Title: lpd-7 (Pescadillo homolog) in Caenorhabditis elegans [Q95Y89]

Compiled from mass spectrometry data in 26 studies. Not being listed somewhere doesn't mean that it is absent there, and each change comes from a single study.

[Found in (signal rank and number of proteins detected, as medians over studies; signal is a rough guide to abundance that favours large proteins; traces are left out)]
- gonad; rank 290 of 2500 (1 study)
- young adult; rank 810 of 4900 (3 studies, 520 to 1300)
- whole animal; rank 970 of 4700 (4 studies, 740 to 1400)
- L4 larva; rank 960 of 3800 (2 studies, 920 to 990)
- adult worm; rank 800 of 2100 (1 study)
- whole organism; rank 1300 of 4100 (6 studies, 730 to 1600)
- whole body; rank 1400 of 5200 (6 studies, 1100 to 2500)
- larva; rank 1200 of 3300 (1 study)
- gravid adult; rank 1500 of 3400 (1 study)
- intestine; rank 1400 of 2200 (1 study)

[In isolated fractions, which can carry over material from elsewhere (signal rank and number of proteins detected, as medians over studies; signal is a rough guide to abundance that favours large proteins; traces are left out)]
- L4 larva, mitochondria; rank 650 of 5900 (1 study)
- whole animal, polysomes; rank 530 of 2900 (1 study)
- whole animal, insoluble fraction; rank 640 of 3900 (1 study)

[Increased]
- added Hsp16.2 vs no added chaperone, in insoluble fraction of lysate from non-synchronized hsp-17 deletion Caenorhabditis elegans heated at 37 °C: 4.5-fold (n=4)
- ncl-1 RNAi vs control RNAi at adult day 6, in whole adult Caenorhabditis elegans worms fed E. coli HT115: 1.8-fold (n=5)
- ncl-1 RNAi vs control RNAi at adult day 12, in whole adult Caenorhabditis elegans worms fed E. coli HT115: 2.7-fold (n=5)

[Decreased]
- adult day 5 vs adult day 1, in single whole adult Caenorhabditis elegans worms: 1.8-fold (n=11)
- day 6 vs day 0, wild type, in insoluble protein aggregates from Caenorhabditis elegans: 1.5-fold (n=3)
- added Hsp17 vs no added chaperone, in soluble fraction of lysate from non-synchronized hsp-17 deletion Caenorhabditis elegans heated at 37 °C: 1.6-fold (n=4)
- daf-2(e1370) vs wild type, both at day 15 of adulthood, in whole adult C. elegans worms: 2.3-fold (n=4)
- adult day 12 vs adult day 2, both control RNAi, in whole adult Caenorhabditis elegans worms fed E. coli HT115: 2.3-fold (n=5)

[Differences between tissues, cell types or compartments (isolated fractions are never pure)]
- gonad vs intestine, single-worm tissue, in Caenorhabditis elegans: 16-fold higher (n=6)
- gonad vs intestine, tissue pooled from five worms, in Caenorhabditis elegans: 4.1-fold higher (n=4)
- gonad vs intestine, in Caenorhabditis elegans: 12-fold higher (n=3)